**glycerol kinase (GK), Felis catus [A0ABI7YSC8]**

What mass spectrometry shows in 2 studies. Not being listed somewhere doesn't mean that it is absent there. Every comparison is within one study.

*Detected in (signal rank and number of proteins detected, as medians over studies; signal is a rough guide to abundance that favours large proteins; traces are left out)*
  renal cortex [#190 of 2600 (1 study)]
  renal medulla [#430 of 2400 (1 study)]
  oocytes [#1600 of 3200 (1 study)]